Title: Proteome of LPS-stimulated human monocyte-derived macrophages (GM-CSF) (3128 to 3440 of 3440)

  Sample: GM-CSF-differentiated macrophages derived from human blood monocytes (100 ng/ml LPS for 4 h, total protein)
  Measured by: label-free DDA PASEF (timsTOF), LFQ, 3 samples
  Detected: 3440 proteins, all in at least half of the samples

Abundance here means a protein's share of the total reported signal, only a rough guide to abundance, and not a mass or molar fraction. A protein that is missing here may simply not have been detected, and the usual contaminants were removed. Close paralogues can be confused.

PSME3-interacting protein (PSME3IP1): 17 ppm, detected in 2 of 3; Scavenger receptor class B member 1 (SCARB1): 17 ppm; Cleavage and polyadenylation specificity factor subunit 2 (CPSF2): 17 ppm; G protein-regulated inducer of neurite outgrowth 3 (GPRIN3): 17 ppm; Rho GTPase-activating protein 30 (ARHGAP30): 17 ppm; Exocyst complex component 2 (EXOC2): 17 ppm, detected in 2 of 3; CD2 antigen cytoplasmic tail-binding protein 2 (CD2BP2): 17 ppm, detected in 2 of 3; 5'(3')-deoxyribonucleotidase, cytosolic type (NT5C): 17 ppm; Complex I intermediate-associated protein 30, mitochondrial (NDUFAF1): 17 ppm; Solute carrier family 35 member E1 (SLC35E1): 17 ppm; Polyphosphoinositide phosphatase (FIG4): 17 ppm; Beta-1,3-glucosyltransferase (B3GLCT): 17 ppm; Probable cysteine--tRNA ligase, mitochondrial (CARS2): 17 ppm, detected in 2 of 3; Probable RNA-binding protein EIF1AD (EIF1AD): 17 ppm; Thymocyte nuclear protein 1 (THYN1): 17 ppm; C2 domain-containing protein 5 (C2CD5): 17 ppm; Survival of motor neuron-related-splicing factor 30 (SMNDC1): 17 ppm, detected in 2 of 3.
Ras-related protein Rab-4A (RAB4A): 17 ppm; Small ribosomal subunit protein mS34 (MRPS34): 17 ppm, detected in 2 of 3; Large ribosomal subunit protein mL53 (MRPL53): 17 ppm; Vacuolar protein sorting-associated protein 52 homolog (VPS52): 17 ppm, detected in 2 of 3; SAFB-like transcription modulator (SLTM): 17 ppm; Protein NOXP20 (FAM114A1): 17 ppm; High affinity immunoglobulin gamma Fc receptor I (FCGR1A/FCGR1BP): 17 ppm, detected in 2 of 3; Zinc finger protein ubi-d4 (DPF2): 17 ppm, detected in 2 of 3; Phosphatidylinositol-3,5-bisphosphate 3-phosphatase MTMR6 (MTMR6): 17 ppm, detected in 2 of 3; Zinc finger CCCH domain-containing protein 18 (ZC3H18): 16 ppm; DmX-like protein 1 (DMXL1): 16 ppm; ATP-dependent RNA helicase DHX29 (DHX29): 16 ppm; Histone deacetylase 1 (HDAC1): 16 ppm; Low affinity immunoglobulin gamma Fc region receptor II-a (FCGR2A): 16 ppm, detected in 2 of 3; Vacuolar protein sorting-associated protein 26B (VPS26B): 16 ppm; DnaJ homolog subfamily A member 3, mitochondrial (DNAJA3): 16 ppm; BMP-2-inducible protein kinase (BMP2K): 16 ppm.
FAD-linked sulfhydryl oxidase ALR (GFER): 16 ppm; Arf-GAP with dual PH domain-containing protein 1 (ADAP1): 16 ppm; Testis-expressed protein 2 (TEX2): 16 ppm; Nucleolar transcription factor 1 (UBTF): 16 ppm; Metalloproteinase inhibitor 3 (TIMP3): 16 ppm; Mitochondrial fission regulator 1-like (MTFR1L): 16 ppm; Bcl-2-associated transcription factor 1 (BCLAF1): 16 ppm; E3 ubiquitin-protein ligase RNF31 (RNF31): 16 ppm; Ubiquitin conjugation factor E4 A (UBE4A): 16 ppm, detected in 2 of 3; Y+L amino acid transporter 1 (SLC7A7): 16 ppm; Thymidine kinase 2, mitochondrial (TK2): 16 ppm, detected in 2 of 3; Serine/threonine-protein kinase 38 (STK38): 16 ppm; Calcium homeostasis endoplasmic reticulum protein (CHERP): 16 ppm, detected in 2 of 3; Uncharacterized protein KIAA0513 (KIAA0513): 16 ppm, detected in 2 of 3; DNA-directed RNA polymerase II subunit RPB7 (POLR2G): 16 ppm; Inhibitor of nuclear factor kappa-B kinase subunit alpha (CHUK): 16 ppm; Coiled-coil domain-containing protein 90B, mitochondrial (CCDC90B): 16 ppm.
Rho-related GTP-binding protein RhoQ (RHOQ): 16 ppm; Mitochondrial Rho GTPase 2 (RHOT2): 16 ppm, detected in 2 of 3; Cell division cycle and apoptosis regulator protein 1 (CCAR1): 16 ppm; THO complex subunit 6 (THOC6): 16 ppm; Rho GTPase-activating protein 31 (ARHGAP31): 16 ppm, detected in 2 of 3; Ubiquitin carboxyl-terminal hydrolase 47 (USP47): 16 ppm; Golgi SNAP receptor complex member 2 (GOSR2): 16 ppm, detected in 2 of 3; Conserved oligomeric Golgi complex subunit 2 (COG2): 16 ppm, detected in 2 of 3; Zinc finger CCCH domain-containing protein 4 (ZC3H4): 16 ppm; Inhibitor of nuclear factor kappa-B kinase-interacting protein (IKBIP): 16 ppm; Disintegrin and metalloproteinase domain-containing protein 17 (ADAM17): 16 ppm; Eukaryotic translation initiation factor 4 gamma 3 (EIF4G3): 15 ppm, detected in 2 of 3; CAP-Gly domain-containing linker protein 2 (CLIP2): 15 ppm, detected in 2 of 3; Phospholipase ABHD3 (ABHD3): 15 ppm; NAD-dependent protein deacetylase sirtuin-2 (SIRT2): 15 ppm; Toll-like receptor 8 (TLR8): 15 ppm; Interferon-induced protein with tetratricopeptide repeats 5 (IFIT5): 15 ppm, detected in 2 of 3.
Nitric oxide synthase-interacting protein (NOSIP): 15 ppm, detected in 2 of 3; Protein SON (SON): 15 ppm; Retinol dehydrogenase 13 (RDH13): 15 ppm; Secernin-1 (SCRN1): 15 ppm; Ubiquitin carboxyl-terminal hydrolase 25 (USP25): 15 ppm; Pinin (PNN): 15 ppm; MTOR-associated protein MEAK7 (MEAK7): 15 ppm; Nucleoporin NDC1 (NDC1): 15 ppm, detected in 2 of 3; Cytosolic phospholipase A2 (PLA2G4A): 15 ppm; Osteopontin (SPP1): 15 ppm, detected in 2 of 3; Phosphatidylinositol 4,5-bisphosphate 3-kinase catalytic subunit delta isoform (PIK3CD): 15 ppm; Double-stranded RNA-binding protein Staufen homolog 2 (STAU2): 15 ppm; Fibronectin type III domain-containing protein 3B (FNDC3B): 15 ppm; Protein deacetylase HDAC6 (HDAC6): 15 ppm, detected in 2 of 3; KIF-binding protein (KIFBP): 15 ppm; WD repeat-containing protein 44 (WDR44): 15 ppm, detected in 2 of 3; E3 ubiquitin-protein ligase AMFR (AMFR): 15 ppm.
Trafficking protein particle complex subunit 8 (TRAPPC8): 15 ppm; Protein O-glucosyltransferase 3 (POGLUT3): 15 ppm; U4/U6 small nuclear ribonucleoprotein Prp3 (PRPF3): 14 ppm; Bis(5'-adenosyl)-triphosphatase ENPP4 (ENPP4): 14 ppm, detected in 2 of 3; MAP kinase-activated protein kinase 2 (MAPKAPK2): 14 ppm, detected in 2 of 3; CTTNBP2 N-terminal-like protein (CTTNBP2NL): 14 ppm; 2'-5'-oligoadenylate synthase 2 (OAS2): 14 ppm; Heat shock 70 kDa protein 14 (HSPA14): 14 ppm, detected in 2 of 3; F-box only protein 6 (FBXO6): 14 ppm; Protein tyrosine phosphatase type IVA 2 (PTP4A2/PTP4A1): 14 ppm; Transcriptional regulator QRICH1 (QRICH1): 14 ppm; Transcription elongation factor SPT5 (SUPT5H): 14 ppm; Dihydroxyacetone phosphate acyltransferase (GNPAT): 14 ppm; Endoplasmic reticulum lectin 1 (ERLEC1): 14 ppm; Cartilage-associated protein (CRTAP): 14 ppm, detected in 2 of 3; Sodium bicarbonate cotransporter 3 (SLC4A7): 14 ppm; Target of rapamycin complex subunit LST8 (MLST8): 14 ppm, detected in 2 of 3.
MOB kinase activator 3B (MOB3B): 14 ppm, detected in 2 of 3; Sphingolipid delta(4)-desaturase DES1 (DEGS1): 14 ppm, detected in 2 of 3; Rho GTPase-activating protein 15 (ARHGAP15): 14 ppm; ADP-ribosylation factor-related protein 1 (ARFRP1): 14 ppm; Arginyl-tRNA--protein transferase 1 (ATE1): 14 ppm; Sialic acid-binding Ig-like lectin 9 (SIGLEC9): 14 ppm; Sodium/calcium exchanger 1 (SLC8A1): 14 ppm, detected in 2 of 3; Haloacid dehalogenase-like hydrolase domain-containing protein 3 (HDHD3): 14 ppm; Probable RNA-binding protein 19 (RBM19): 14 ppm, detected in 2 of 3; Oxysterol-binding protein-related protein 9 (OSBPL9): 14 ppm, detected in 2 of 3; Frataxin, mitochondrial (FXN): 14 ppm, detected in 2 of 3; Pre-B-cell leukemia transcription factor-interacting protein 1 (PBXIP1): 14 ppm, detected in 2 of 3; Gephyrin (GPHN): 14 ppm, detected in 2 of 3; NEDD4-binding protein 1 (N4BP1): 14 ppm; Coiled-coil and C2 domain-containing protein 1B (CC2D1B): 14 ppm; Endoplasmic reticulum-Golgi intermediate compartment protein 2 (ERGIC2): 14 ppm; Cytohesin-1 (CYTH1): 14 ppm, detected in 2 of 3.
Nuclear pore complex protein Nup205 (NUP205): 14 ppm; Methylcrotonoyl-CoA carboxylase subunit alpha, mitochondrial (MCCC1): 14 ppm; Phosphatidylinositol 4-phosphate 5-kinase type-1 gamma (PIP5K1C): 13 ppm; cAMP-regulated phosphoprotein 19 (ARPP19): 13 ppm, detected in 2 of 3; Copine-6 (CPNE6): 13 ppm, detected in 2 of 3; E3 SUMO-protein ligase EGR2 (EGR2): 13 ppm, detected in 2 of 3; Serine/threonine-protein kinase WNK1 (WNK1): 13 ppm, detected in 2 of 3; Copper homeostasis protein cutC homolog (CUTC): 13 ppm; Trimeric intracellular cation channel type B (TMEM38B): 13 ppm; Inositol 1,4,5-trisphosphate receptor-interacting protein (ITPRIP): 13 ppm, detected in 2 of 3; TGF-beta-activated kinase 1 and MAP3K7-binding protein 1 (TAB1): 13 ppm, detected in 2 of 3; Transcriptional repressor protein YY1 (YY1): 13 ppm; Ubiquitin-associated and SH3 domain-containing protein B (UBASH3B): 13 ppm; DNA repair protein XRCC1 (XRCC1): 13 ppm; Trafficking protein particle complex subunit 4 (TRAPPC4): 13 ppm, detected in 2 of 3; Zinc finger protein 185 (ZNF185): 13 ppm; Ubiquitin carboxyl-terminal hydrolase 24 (USP24): 13 ppm.
Complement receptor type 1 (CR1): 13 ppm; Nuclear pore complex protein Nup50 (NUP50): 13 ppm; Endoplasmic reticulum-Golgi intermediate compartment protein 3 (ERGIC3): 13 ppm, detected in 2 of 3; Vacuolar protein sorting-associated protein 37C (VPS37C): 13 ppm, detected in 2 of 3; Riboflavin kinase (RFK): 13 ppm; E3 ubiquitin-protein ligase TRIM65 (TRIM65): 13 ppm, detected in 2 of 3; Eukaryotic translation initiation factor 4E type 2 (EIF4E2): 13 ppm; dCTP pyrophosphatase 1 (DCTPP1): 13 ppm, detected in 2 of 3; Shiftless antiviral inhibitor of ribosomal frameshifting protein (SHFL): 13 ppm, detected in 2 of 3; Arf-GAP with Rho-GAP domain, ANK repeat and PH domain-containing protein 3 (ARAP3): 13 ppm, detected in 2 of 3; Succinyl-CoA:3-ketoacid coenzyme A transferase 1, mitochondrial (OXCT1): 13 ppm; Bis(monoacylglycero)phosphate synthase CLN5 (CLN5): 13 ppm; Axin interactor, dorsalization-associated protein (AIDA): 12 ppm; Histidine--tRNA ligase, mitochondrial (HARS2): 12 ppm; Ubiquitin-associated domain-containing protein 2 (UBAC2): 12 ppm, detected in 2 of 3; Small ribosomal subunit protein mS33 (MRPS33): 12 ppm; Protein mono-ADP-ribosyltransferase PARP9 (PARP9): 12 ppm.
Plexin-D1 (PLXND1): 12 ppm; Disks large-associated protein 4 (DLGAP4): 12 ppm, detected in 2 of 3; Abscission/NoCut checkpoint regulator (ZFYVE19): 12 ppm, detected in 2 of 3; Nischarin (NISCH): 12 ppm; Pescadillo homolog (PES1): 12 ppm, detected in 2 of 3; Gamma-tubulin complex component 2 (TUBGCP2): 12 ppm; 5'-AMP-activated protein kinase subunit gamma-1 (PRKAG1): 12 ppm; Serine racemase (SRR): 12 ppm; Guanine nucleotide exchange factor MSS4 (RABIF): 12 ppm; Trafficking protein particle complex subunit 9 (TRAPPC9): 12 ppm, detected in 2 of 3; 11-beta-hydroxysteroid dehydrogenase 1 (HSD11B1): 12 ppm, detected in 2 of 3; Pre-mRNA-splicing regulator WTAP (WTAP): 12 ppm, detected in 2 of 3; Large ribosomal subunit protein bL9m (MRPL9): 12 ppm, detected in 2 of 3; Deoxynucleotidyltransferase terminal-interacting protein 2 (DNTTIP2): 12 ppm, detected in 2 of 3; Serine/arginine-rich splicing factor 11 (SRSF11): 11 ppm; CGG triplet repeat-binding protein 1 (CGGBP1): 11 ppm; Mitochondrial import receptor subunit TOM6 homolog (TOMM6): 11 ppm, detected in 2 of 3.
MAP kinase-interacting serine/threonine-protein kinase 1 (MKNK1): 11 ppm, detected in 2 of 3; Asparaginyl-tRNA synthetase (NARS2): 11 ppm; Fibroleukin (FGL2): 11 ppm; Ribonucleoside-diphosphate reductase large subunit (RRM1): 11 ppm, detected in 2 of 3; PH and SEC7 domain-containing protein 3 (PSD3): 11 ppm; Cullin-4B (CUL4B): 11 ppm, detected in 2 of 3; Cyclin-dependent kinase 11B (CDK11B/CDK11A): 11 ppm, detected in 2 of 3; SLIT-ROBO Rho GTPase-activating protein 2B (SRGAP2B/SRGAP2C/SRGAP2): 11 ppm; Conserved oligomeric Golgi complex subunit 4 (COG4): 11 ppm; Transcription regulator protein BACH1 (BACH1): 11 ppm; Zinc finger Ran-binding domain-containing protein 2 (ZRANB2): 11 ppm, detected in 2 of 3; Mitochondrial basic amino acids transporter (SLC25A29): 11 ppm; tRNA (guanine(27)-N(2))-dimethyltransferase (TRMT1L): 11 ppm, detected in 2 of 3; Protein BUD31 homolog (BUD31): 11 ppm; Peptidyl-prolyl cis-trans isomerase E (PPIE): 11 ppm, detected in 2 of 3; FHF complex subunit HOOK interacting protein 2A (FHIP2A): 11 ppm, detected in 2 of 3; U4/U6.U5 tri-snRNP-associated protein 1 (SART1): 11 ppm.
Caspase-6 (CASP6): 11 ppm; Tudor domain-containing protein 7 (TDRD7): 11 ppm; Thioredoxin-like protein 4A (TXNL4A): 11 ppm, detected in 2 of 3; Mitochondrial intermediate peptidase (MIPEP): 11 ppm, detected in 2 of 3; Small ubiquitin-related modifier 5 (SUMO1P1/SUMO1): 11 ppm, detected in 2 of 3; Tissue factor (F3): 11 ppm, detected in 2 of 3; Ceramide synthase 6 (CERS6): 11 ppm; Amyloid beta precursor like protein 2 (APLP2): 11 ppm; Golgi reassembly-stacking protein 1 (GORASP1): 10 ppm, detected in 2 of 3; Phosphatidylinositol-3-phosphate phosphatase MTMR1 (MTMR1): 10 ppm; General transcription factor IIE subunit 1 (GTF2E1): 10 ppm; CD276 antigen (CD276): 10 ppm; Transmembrane anterior posterior transformation protein 1 homolog (TAPT1): 10 ppm, detected in 2 of 3; RNA-binding protein 15 (RBM15): 10 ppm; Steroid receptor RNA activator 1 (SRA1): 10 ppm, detected in 2 of 3; Calcium/calmodulin-dependent protein kinase type II subunit gamma (CAMK2G): 10 ppm, detected in 2 of 3; Pericentriolar material 1 protein (PCM1): 10 ppm.
Pleckstrin homology domain-containing family A member 2 (PLEKHA2): 10 ppm, detected in 2 of 3; FYVE, RhoGEF and PH domain-containing protein 2 (FGD2): 10 ppm; Ubiquitin-like protein ISG15 (ISG15): 10 ppm; Major facilitator superfamily domain-containing protein 10 (MFSD10): 9.9 ppm, detected in 2 of 3; DnaJ homolog subfamily C member 1 (DNAJC1): 9.9 ppm; CMRF35-like molecule 8 (CD300A): 9.9 ppm, detected in 2 of 3; Nuclear receptor coactivator 7 (NCOA7): 9.9 ppm, detected in 2 of 3; Protein adenylyltransferase SelO, mitochondrial (SELENOO): 9.8 ppm; Serine/threonine-protein phosphatase 4 regulatory subunit 1 (PPP4R1): 9.8 ppm, detected in 2 of 3; Trafficking protein particle complex subunit 13 (TRAPPC13): 9.8 ppm, detected in 2 of 3; Rab GTPase-binding effector protein 2 (RABEP2): 9.7 ppm; Arfaptin-2 (ARFIP2): 9.5 ppm; Complement C1q subcomponent subunit B (C1QB): 9.5 ppm, detected in 2 of 3; Oxidation resistance protein 1 (OXR1): 9.5 ppm; TATA element modulatory factor (TMF1): 9.4 ppm, detected in 2 of 3; Protein FAN (NSMAF): 9.4 ppm; SWI/SNF-related matrix-associated actin-dependent regulator of chromatin subfamily E member 1 (SMARCE1): 9.4 ppm, detected in 2 of 3.
Alanine--tRNA ligase, mitochondrial (AARS2): 9.4 ppm, detected in 2 of 3; DNA-directed RNA polymerase II subunit RPB11-a (POLR2J/POLR2J3/POLR2J2): 9.3 ppm; Telomerase protein component 1 (TEP1): 9.3 ppm, detected in 2 of 3; GRIP and coiled-coil domain-containing protein 2 (GCC2): 9.3 ppm; NPC intracellular cholesterol transporter 1 (NPC1): 9.3 ppm; Autophagy-related protein 9A (ATG9A): 9.2 ppm, detected in 2 of 3; Cytochrome c oxidase assembly factor 4 homolog, mitochondrial (COA4): 9.1 ppm, detected in 2 of 3; Nuclear receptor coactivator 5 (NCOA5): 9 ppm, detected in 2 of 3; SPRY domain-containing protein 4 (SPRYD4): 8.8 ppm, detected in 2 of 3; cGMP-inhibited 3',5'-cyclic phosphodiesterase 3B (PDE3B): 8.6 ppm, detected in 2 of 3; Sialic acid-binding Ig-like lectin 7 (SIGLEC7): 8.5 ppm; Epididymis-specific alpha-mannosidase (MAN2B2): 8.5 ppm; E3 ubiquitin-protein ligase BRE1B (RNF40): 8.5 ppm, detected in 2 of 3; Nucleoporin NUP188 (NUP188): 8.5 ppm, detected in 2 of 3; RNA cytidine acetyltransferase (NAT10): 8.4 ppm; Armadillo repeat-containing protein 8 (ARMC8): 8.4 ppm; Ectonucleoside triphosphate diphosphohydrolase 1 (ENTPD1): 8.4 ppm, detected in 2 of 3.
Golgi integral membrane protein 4 (GOLIM4): 8.4 ppm, detected in 2 of 3; Sorting nexin-29 (SNX29): 8.3 ppm, detected in 2 of 3; Propionyl-CoA carboxylase alpha chain, mitochondrial (PCCA): 8.3 ppm, detected in 2 of 3; 17S U2 SnRNP complex component HTATSF1 (HTATSF1): 8.3 ppm; SR-related and CTD-associated factor 4 (SCAF4): 8.2 ppm, detected in 2 of 3; Leukocyte immunoglobulin-like receptor subfamily A member 2 (LILRA2): 8.1 ppm, detected in 2 of 3; Pantetheinase (VNN1): 8 ppm, detected in 2 of 3; Mitochondrial import inner membrane translocase subunit Tim10 B (TIMM10B): 7.8 ppm; RNA-binding protein 25 (RBM25): 7.8 ppm; UPF0598 protein C8orf82 (C8orf82): 7.8 ppm, detected in 2 of 3; U2 snRNP-associated SURP motif-containing protein (U2SURP): 7.7 ppm; Scaffold attachment factor B2 (SAFB2): 7.6 ppm; Prefoldin subunit 6 (PFDN6): 7.5 ppm; Delta-1-pyrroline-5-carboxylate synthase (ALDH18A1): 7.4 ppm; Actin-related protein 2/3 complex subunit 1A (ARPC1A): 7.4 ppm, detected in 2 of 3; Cullin-7 (CUL7/CUL9): 7.3 ppm; SID1 transmembrane family member 2 (SIDT2): 7.3 ppm, detected in 2 of 3.
DnaJ homolog subfamily C member 17 (DNAJC17): 7.1 ppm, detected in 2 of 3; FGGY carbohydrate kinase domain-containing protein (FGGY): 7.1 ppm, detected in 2 of 3; Transducin-like enhancer protein 3 (TLE3): 7.1 ppm, detected in 2 of 3; Carboxypeptidase D (CPD): 7 ppm, detected in 2 of 3; RAB11-binding protein RELCH (RELCH): 7 ppm; Phosphatidate cytidylyltransferase, mitochondrial (TAMM41): 7 ppm, detected in 2 of 3; Ankyrin repeat and LEM domain-containing protein 2 (ANKLE2): 7 ppm, detected in 2 of 3; Complement C1r subcomponent-like protein (C1RL): 6.8 ppm, detected in 2 of 3; Heparan sulfate 2-O-sulfotransferase 1 (HS2ST1): 6.8 ppm, detected in 2 of 3; High mobility group nucleosome-binding domain-containing protein 4 (HMGN4): 6.8 ppm, detected in 2 of 3; Probable ATP-dependent RNA helicase DDX23 (DDX23): 6.8 ppm; NBAS subunit of NRZ tethering complex (NBAS): 6.8 ppm, detected in 2 of 3; Phosphoprotein associated with glycosphingolipid-enriched microdomains 1 (PAG1): 6.7 ppm, detected in 2 of 3; E3 ubiquitin-protein ligase RBBP6 (RBBP6): 6.6 ppm; Holocytochrome c-type synthase (HCCS): 6.4 ppm, detected in 2 of 3; Translation initiation factor eIF2 assembly protein (CDC123): 6.2 ppm, detected in 2 of 3; G protein-coupled receptor kinase 3 (GRK3): 6.1 ppm, detected in 2 of 3.
Leucine-rich repeat-containing protein 25 (LRRC25): 5.9 ppm; Putative lipid scramblase CLPTM1 (CLPTM1): 5.7 ppm; Nucleolar and coiled-body phosphoprotein 1 (NOLC1): 5.6 ppm; Solute carrier family 12 member 9 (SLC12A9): 5.4 ppm; THO complex subunit 7 (THOC7): 5.3 ppm, detected in 2 of 3; Cytoplasmic polyadenylation element-binding protein 4 (CPEB4): 5.3 ppm, detected in 2 of 3; A-kinase anchor protein 8 (AKAP8): 5.3 ppm, detected in 2 of 3; Cell cycle progression protein 1 (CCPG1): 5.3 ppm; Biogenesis of lysosome-related organelles complex 1 subunit 5 (BLOC1S5): 5.3 ppm, detected in 2 of 3; Ubiquitin conjugation factor E4 B (UBE4B): 5.2 ppm, detected in 2 of 3; Transcriptional repressor p66-beta (GATAD2B): 4.9 ppm, detected in 2 of 3; Cystine/glutamate transporter (SLC7A11): 4.9 ppm, detected in 2 of 3; Plexin domain-containing protein 2 (PLXDC2): 4.9 ppm; Luc7-like protein 3 (LUC7L3): 4.8 ppm; Arginine and glutamate-rich protein 1 (ARGLU1): 4.8 ppm, detected in 2 of 3; Phosphatidylinositol 4-kinase type 2-beta (PI4K2B): 4.7 ppm; Lymphocyte antigen 75 (LY75): 4.6 ppm.
Wolframin (WFS1): 4.6 ppm, detected in 2 of 3; Plexin-A1 (PLXNA1/PLXNA4): 4.5 ppm, detected in 2 of 3; Solute carrier family 12 member 6 (SLC12A6): 4.5 ppm, detected in 2 of 3; Glypican-4 (GPC4): 4.5 ppm, detected in 2 of 3; Small nuclear ribonucleoprotein G (SNRPG/SNRPGP15): 4.4 ppm, detected in 2 of 3; Ceruloplasmin (CP): 4.2 ppm; Transmembrane protein C16orf54 (C16orf54): 4.2 ppm, detected in 2 of 3; Protein SCAF11 (SCAF11): 4.2 ppm, detected in 2 of 3; ADP-ribosylation factor-like protein 6-interacting protein 4 (ARL6IP4): 4.1 ppm, detected in 2 of 3; RNA polymerase II-associated factor 1 homolog (PAF1): 3.7 ppm, detected in 2 of 3; Trans-Golgi network integral membrane protein 2 (TGOLN2): 3.7 ppm; Treacle protein (TCOF1): 3.6 ppm; Chromodomain-helicase-DNA-binding protein 1 (CHD1): 3.6 ppm, detected in 2 of 3; Serine/threonine-protein kinase PRP4 homolog (PRP4K): 3.6 ppm; EMILIN-1 (EMILIN1): 3.5 ppm, detected in 2 of 3; Macrophage scavenger receptor types I and II (MSR1): 3.5 ppm, detected in 2 of 3; Receptor-type tyrosine-protein phosphatase eta (PTPRJ): 3.4 ppm.
Intercellular adhesion molecule 3 (ICAM3): 2.8 ppm, detected in 2 of 3; Splicing regulatory glutamine/lysine-rich protein 1 (SREK1): 2.4 ppm, detected in 2 of 3; Leucyl-cystinyl aminopeptidase (LNPEP): 2 ppm; CD48 antigen (CD48): 1.4 ppm, detected in 2 of 3; RNA polymerase-associated protein RTF1 homolog (RTF1): 1.3 ppm; Protein IWS1 homolog (IWS1): 1.1 ppm; Alpha-1-acid glycoprotein 2 (ORM2): 0.32 ppm, detected in 2 of 3.